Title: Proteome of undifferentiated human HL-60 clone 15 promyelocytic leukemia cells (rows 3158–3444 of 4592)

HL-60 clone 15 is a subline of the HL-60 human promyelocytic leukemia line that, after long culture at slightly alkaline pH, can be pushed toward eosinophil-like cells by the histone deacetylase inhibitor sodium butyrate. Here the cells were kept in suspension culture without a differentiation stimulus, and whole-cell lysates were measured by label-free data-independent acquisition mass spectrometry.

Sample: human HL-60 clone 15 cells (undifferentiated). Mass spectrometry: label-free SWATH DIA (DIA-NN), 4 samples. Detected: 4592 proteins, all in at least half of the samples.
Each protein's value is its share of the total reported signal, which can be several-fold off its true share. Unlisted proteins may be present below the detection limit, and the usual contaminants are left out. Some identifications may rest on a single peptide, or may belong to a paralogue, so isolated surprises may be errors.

gene,protein,amount (ppm)
TRAPPC2L,Trafficking protein particle complex subunit 2-like protein,25
CNOT7,CCR4-NOT transcription complex subunit 7,25
DOHH,Deoxyhypusine hydroxylase,25
BACC1,BPTF-associated chromatin complex component 1,25
EXOC5,Exocyst complex component 5,25
PRRC2C,Protein PRRC2C,25
ITM2C,Integral membrane protein 2C,25
LANCL2,LanC-like protein 2,25
KIF2C,Kinesin-like protein KIF2C,25
CDC40,Pre-mRNA-processing factor 17,25
STX5,Syntaxin-5,25
APP,Amyloid-beta precursor protein,25
TOR2A,Torsin-2A,25
EI24,Etoposide-induced protein 2.4 homolog,25
AGFG1,Arf-GAP domain and FG repeat-containing protein 1,25
EXOC7,Exocyst complex component 7,25
CUSTOS,Protein CUSTOS,25
ABRAXAS2,BRISC complex subunit Abraxas 2,25
TXNIP,Thioredoxin-interacting protein,25
TTC27,Tetratricopeptide repeat protein 27,25
SPOUT1,28S rRNA (uridine-N(3))-methyltransferase,25
ORMDL2/ORMDL3/ORMDL1,ORM1-like protein 2,25
FCGR2A,Low affinity immunoglobulin gamma Fc region receptor II-a,25
SMPD4,Sphingomyelin phosphodiesterase 4,25
GTF2A2,Transcription initiation factor IIA subunit 2,25
LLPH,Protein LLP homolog,25
PPP4R3B/PPP4R3A,Serine/threonine-protein phosphatase 4 regulatory subunit 3B,25
PSPH,Phosphoserine phosphatase,25
HYPK,Huntingtin-interacting protein K,25
UCK2,Uridine-cytidine kinase 2,25
ETV6,Transcription factor ETV6,25
IKBIP,Inhibitor of nuclear factor kappa-B kinase-interacting protein,25
DCUN1D1,DCN1-like protein 1,25
PSMB9,Proteasome subunit beta type-9,25
CETN2,Centrin-2,25
FN3KRP,Ketosamine-3-kinase,25
SLC38A2,Sodium-coupled neutral amino acid symporter 2,25
CCDC9,Coiled-coil domain-containing protein 9,25
TRIM56,E3 ubiquitin-protein ligase TRIM56,25
PRIM1,DNA primase small subunit,25
GOLPH3,Golgi phosphoprotein 3,25
TARBP1,tRNA (guanosine(18)-2'-O)-methyltransferase TARBP1,25
PRPF38B,Pre-mRNA-splicing factor 38B,24
BROX,BRO1 domain-containing protein BROX,24
HDDC2,5'-deoxynucleotidase HDDC2,24
NUB1,NEDD8 ultimate buster 1,24
TFCP2/UBP1,Alpha-globin transcription factor CP2,24
EPS15L1,Epidermal growth factor receptor substrate 15-like 1,24
CHCHD4,Mitochondrial intermembrane space import and assembly protein 40,24
MORF4L1,Mortality factor 4-like protein 1,24
BLOC1S1,Biogenesis of lysosome-related organelles complex 1 subunit 1,24
GTPBP1,GTP-binding protein 1,24
FER,Tyrosine-protein kinase Fer,24
NSUN5,28S rRNA (cytosine-C(5))-methyltransferase,24
MRPS35,Small ribosomal subunit protein mS35,24
TIMM21,Mitochondrial import inner membrane translocase subunit Tim21,24
VPS45,Vacuolar protein sorting-associated protein 45,24
ALDH3B1,Aldehyde dehydrogenase family 3 member B1,24
COMMD6,COMM domain-containing protein 6,24
TSR2,Pre-rRNA-processing protein TSR2 homolog,24
REXO2,"Oligoribonuclease, mitochondrial",24
INTS1,Integrator complex subunit 1,24
NDC1,Nucleoporin NDC1,24
PCYT1A,Choline-phosphate cytidylyltransferase A,24
RCN2,Reticulocalbin-2,24
NUDT19,Acyl-coenzyme A diphosphatase NUDT19,24
MARCKSL1,MARCKS-related protein,24
HEXIM1,Protein HEXIM1,24
PRPF39,Pre-mRNA-processing factor 39,24
USF2,Upstream stimulatory factor 2,24
ESF1,ESF1 homolog,24
TDP2,Tyrosyl-DNA phosphodiesterase 2,24
AGPAT3,1-acyl-sn-glycerol-3-phosphate acyltransferase gamma,24
MAIP1,"m-AAA protease-interacting protein 1, mitochondrial",24
EML4,Echinoderm microtubule-associated protein-like 4,24
PEX11B,Peroxisomal membrane protein 11B,24
ACP3,Prostatic acid phosphatase,24
EIF2AK2,"Interferon-induced, double-stranded RNA-activated protein kinase",24
USP8,Ubiquitin carboxyl-terminal hydrolase 8,24
PDCL3,Phosducin-like protein 3,24
SAP30,Histone deacetylase complex subunit SAP30,24
LRMDA,Leucine-rich melanocyte differentiation-associated protein,24
NBN,Nibrin,24
DGKA,Diacylglycerol kinase alpha,24
RAB24,Ras-related protein Rab-24,24
ARMC6,Armadillo repeat-containing protein 6,24
RSL24D1,Probable ribosome biogenesis protein RLP24,24
NTMT1,N-terminal Xaa-Pro-Lys N-methyltransferase 1,24
ARFGAP3,ADP-ribosylation factor GTPase-activating protein 3,24
RRP8,Ribosomal RNA-processing protein 8,24
HIKESHI,Protein Hikeshi,24
ANKS1A,Ankyrin repeat and SAM domain-containing protein 1A,24
VAC14,Protein VAC14 homolog,24
PREX1,"Phosphatidylinositol 3,4,5-trisphosphate-dependent Rac exchanger 1 protein",24
CKS2,Cyclin-dependent kinases regulatory subunit 2,24
ATP2C1,Calcium-transporting ATPase type 2C member 1,24
PPIP5K2,Inositol hexakisphosphate and diphosphoinositol-pentakisphosphate kinase 2,24
MARS2,"Methionine--tRNA ligase, mitochondrial",24
INTS3,Integrator complex subunit 3,24
SLC66A2,Solute carrier family 66 member 2,24
PSME3IP1,PSME3-interacting protein,24
ABHD12,Lysophosphatidylserine lipase ABHD12,24
DNAJC2,DnaJ homolog subfamily C member 2,24
PCK2,"Phosphoenolpyruvate carboxykinase [GTP], mitochondrial",24
SPRYD4,SPRY domain-containing protein 4,24
TYK2,Non-receptor tyrosine-protein kinase TYK2,24
HCCS,Holocytochrome c-type synthase,24
RBM6/RBM10,RNA-binding protein 6,24
DCP1A,mRNA-decapping enzyme 1A,24
CCDC93,Coiled-coil domain-containing protein 93,24
PIH1D1,PIH1 domain-containing protein 1,24
FKBP15,FK506-binding protein 15,24
PTP4A2/PTP4A1,Protein tyrosine phosphatase type IVA 2,24
ITM2B,Integral membrane protein 2B,23
DHX36,ATP-dependent DNA/RNA helicase DHX36,23
PRUNE1,Exopolyphosphatase PRUNE1,23
MOSPD2,Motile sperm domain-containing protein 2,23
MRPL14,Large ribosomal subunit protein uL14m,23
TGFBR1,TGF-beta receptor type-1,23
PRPSAP1,Phosphoribosyl pyrophosphate synthase-associated protein 1,23
RHOF,Rho-related GTP-binding protein RhoF,23
FIBP,Acidic fibroblast growth factor intracellular-binding protein,23
DCPS,m7GpppX diphosphatase,23
CDK13,Cyclin-dependent kinase 13,23
ARHGAP30,Rho GTPase-activating protein 30,23
AVL9,Late secretory pathway protein AVL9 homolog,23
KDM2A,Lysine-specific demethylase 2A,23
HELZ,Probable helicase with zinc finger domain,23
BET1,BET1 homolog,23
IRF3,Interferon regulatory factor 3,23
CBL,E3 ubiquitin-protein ligase CBL,23
SIDT2,SID1 transmembrane family member 2,23
VPS26C,Vacuolar protein sorting-associated protein 26C,23
RRAGC,Ras-related GTP-binding protein C,23
PPIL2,RING-type E3 ubiquitin-protein ligase PPIL2,23
NBAS,NBAS subunit of NRZ tethering complex,23
EXOSC3,Exosome complex component RRP40,23
SELENOF,Selenoprotein F,23
BNIP1,Vesicle transport protein SEC20,23
ELF1,ETS-related transcription factor Elf-1,23
CCDC12,Coiled-coil domain-containing protein 12,23
ETFDH,"Electron transfer flavoprotein-ubiquinone oxidoreductase, mitochondrial",23
ASCC2,Activating signal cointegrator 1 complex subunit 2,23
WASHC5,WASH complex subunit 5,23
PEX19,Peroxisomal biogenesis factor 19,23
CYTIP/SNX27,Cytohesin-interacting protein,23
MYO9B,Unconventional myosin-IXb,23
CLP1,Polyribonucleotide 5'-hydroxyl-kinase Clp1,23
MTOR,Serine/threonine-protein kinase mTOR,23
COMMD3,COMM domain-containing protein 3,23
MOCS3,Adenylyltransferase and sulfurtransferase MOCS3,23
PAXBP1,PAX3- and PAX7-binding protein 1,23
LIG4,DNA ligase 4,23
GPKOW,G-patch domain and KOW motifs-containing protein,23
LGALS8,Galectin-8,23
SCYL1,N-terminal kinase-like protein,23
ERI1,3'-5' exoribonuclease 1,23
POLE4,DNA polymerase epsilon subunit 4,23
TRA2A,Transformer-2 protein homolog alpha,23
PIK3R1,Phosphatidylinositol 3-kinase regulatory subunit alpha,23
SPNS3,Protein spinster homolog 3,23
TMX4,Thioredoxin-related transmembrane protein 4,23
UBE2Z,Ubiquitin-conjugating enzyme E2 Z,23
CSNK1D,Casein kinase I isoform delta,23
AAMDC,Mth938 domain-containing protein,23
ACP2,Lysosomal acid phosphatase,23
GBF1,Golgi-specific brefeldin A-resistance guanine nucleotide exchange factor 1,23
DIMT1,Dimethyladenosine transferase,23
SASH3,SAM and SH3 domain-containing protein 3,23
TAPT1,Transmembrane anterior posterior transformation protein 1 homolog,23
CD2AP,CD2-associated protein,23
NCAPD3,Condensin-2 complex subunit D3,23
GALNT6,Polypeptide N-acetylgalactosaminyltransferase 6,23
ARPP19,cAMP-regulated phosphoprotein 19,23
GPN1,GPN-loop GTPase 1,23
RCOR2/RCOR1,REST corepressor 2,23
NIT1,Deaminated glutathione amidase,22
MORC3,MORC family CW-type zinc finger protein 3,22
ARFGEF1,Brefeldin A-inhibited guanine nucleotide-exchange protein 1,22
CUL5,Cullin-5,22
GIT1,ARF GTPase-activating protein GIT1,22
PPM1F,Protein phosphatase 1F,22
ACOT8,Acyl-coenzyme A thioesterase 8,22
MRPS21,Small ribosomal subunit protein bS21m,22
TRAF2,TNF receptor-associated factor 2,22
ORC4,Origin recognition complex subunit 4,22
MRRF,"Ribosome-recycling factor, mitochondrial",22
CAST,Calpastatin,22
RING1/RNF2,E3 ubiquitin-protein ligase RING1,22
IKBKB,Inhibitor of nuclear factor kappa-B kinase subunit beta,22
PTPN12,Tyrosine-protein phosphatase non-receptor type 12,22
SLFN11,Schlafen family member 11,22
COG5,Conserved oligomeric Golgi complex subunit 5,22
ANAPC7,Anaphase-promoting complex subunit 7,22
PSMG4,Proteasome assembly chaperone 4,22
ADGB,Androglobin,22
TTC4,Tetratricopeptide repeat protein 4,22
MTHFR,Methylenetetrahydrofolate reductase (NADPH),22
HMG20A,High mobility group protein 20A,22
METTL1,tRNA (guanine-N(7)-)-methyltransferase,22
TRAPPC6B,Trafficking protein particle complex subunit 6B,22
CKS1B,Cyclin-dependent kinases regulatory subunit 1,22
RBM12B,RNA-binding protein 12B,22
MPI,Mannose-6-phosphate isomerase,22
DCAF16,DDB1- and CUL4-associated factor 16,22
MRPS11,Small ribosomal subunit protein uS11m,22
PRKCI,Protein kinase C iota type,22
TBC1D2B,TBC1 domain family member 2B,22
TRMT5,tRNA (guanine(37)-N(1))-methyltransferase,22
METTL14,N(6)-adenosine-methyltransferase non-catalytic subunit METTL14,22
POP1,Ribonucleases P/MRP protein subunit POP1,22
WAPL,Wings apart-like protein homolog,22
MAP2K7,Dual specificity mitogen-activated protein kinase kinase 7,22
FAM241A,Uncharacterized protein FAM241A,22
CEBPB,CCAAT/enhancer-binding protein beta,22
INTS4,Integrator complex subunit 4,22
GRB10,Growth factor receptor-bound protein 10,22
COQ5,"2-methoxy-6-polyprenyl-1,4-benzoquinol methylase, mitochondrial",22
COX20,"Cytochrome c oxidase assembly protein COX20, mitochondrial",22
ARHGAP27,Rho GTPase-activating protein 27,22
GATAD2B,Transcriptional repressor p66-beta,22
METTL3,N(6)-adenosine-methyltransferase catalytic subunit METTL3,22
TGOLN2,Trans-Golgi network integral membrane protein 2,22
PELP1,"Proline-, glutamic acid- and leucine-rich protein 1",22
POLA1,DNA polymerase alpha catalytic subunit,22
ALG3,"Dol-P-Man:Man(5)GlcNAc(2)-PP-Dol alpha-1,3-mannosyltransferase",22
BICD2,Protein bicaudal D homolog 2,22
ZNF526,Zinc finger protein 526,22
GALT,Galactose-1-phosphate uridylyltransferase,22
SLC25A40,Mitochondrial glutathione transporter SLC25A40,22
CHP1,Calcineurin B homologous protein 1,22
TRRAP,Transformation/transcription domain-associated protein,22
PTEN,"Phosphatidylinositol 3,4,5-trisphosphate 3-phosphatase and dual-specificity protein phosphatase PTEN",22
VPS18,Vacuolar protein sorting-associated protein 18 homolog,22
UVRAG,UV radiation resistance-associated gene protein,22
STAMBP,STAM-binding protein,22
ORM1,Alpha-1-acid glycoprotein 1,22
GOLIM4,Golgi integral membrane protein 4,22
THUMPD3,tRNA (guanine(6)-N(2))-methyltransferase THUMP3,21
ARSA,Arylsulfatase A,21
UBR5,E3 ubiquitin-protein ligase UBR5,21
IFI35,Interferon-induced 35 kDa protein,21
SLC35C1,GDP-fucose transporter 1,21
TMSB4X,Thymosin beta-4,21
AKT2,RAC-beta serine/threonine-protein kinase,21
STK38L,Serine/threonine-protein kinase 38-like,21
YTHDC1,YTH domain-containing protein 1,21
NUDCD3,NudC domain-containing protein 3,21
MMUT,"Methylmalonyl-CoA mutase, mitochondrial",21
NRBP1,Nuclear receptor-binding protein,21
BPNT2,"Golgi-resident adenosine 3',5'-bisphosphate 3'-phosphatase",21
GLG1,Golgi apparatus protein 1,21
RGS14,Regulator of G-protein signaling 14,21
CTCF,Transcriptional repressor CTCF,21
ENO2,Gamma-enolase,21
UBE2A,Ubiquitin-conjugating enzyme E2 A,21
RIDA,2-iminobutanoate/2-iminopropanoate deaminase,21
TAB1,TGF-beta-activated kinase 1 and MAP3K7-binding protein 1,21
EPN1,Epsin-1,21
LEO1,RNA polymerase-associated protein LEO1,21
NSMCE1,Non-structural maintenance of chromosomes element 1 homolog,21
WDR75,WD repeat-containing protein 75,21
PPP1R14B,Protein phosphatase 1 regulatory subunit 14B,21
LSM14B,Protein LSM14 homolog B,21
LYST,Lysosomal-trafficking regulator,21
TBC1D4,TBC1 domain family member 4,21
LRBA,Lipopolysaccharide-responsive and beige-like anchor protein,21
UBAC2,Ubiquitin-associated domain-containing protein 2,21
HBG1,Hemoglobin subunit gamma-1,21
CEBPA,CCAAT/enhancer-binding protein alpha,21
MCAT,"Malonyl-CoA-acyl carrier protein transacylase, mitochondrial",21
EIF4EBP2,Eukaryotic translation initiation factor 4E-binding protein 2,21
CCDC167,Coiled-coil domain-containing protein 167,21
RBM5,RNA-binding protein 5,21
MED20,Mediator of RNA polymerase II transcription subunit 20,21
CD58,Lymphocyte function-associated antigen 3,21
MRPL53,Large ribosomal subunit protein mL53,21
ZNF512,Zinc finger protein 512,21
MAD1L1,Mitotic spindle assembly checkpoint protein MAD1,21
HPS3,BLOC-2 complex member HPS3,21
NSA2,Ribosome biogenesis protein NSA2 homolog,21
ZDHHC3,Palmitoyltransferase ZDHHC3,21
GPR89A/GPR89B,Golgi pH regulator A,21
JMJD6,Bifunctional arginine demethylase and lysyl-hydroxylase JMJD6,21
ACACB/ACACA,Acetyl-CoA carboxylase 2,21
ARFGAP1,ADP-ribosylation factor GTPase-activating protein 1,21
SF3B5,Splicing factor 3B subunit 5,21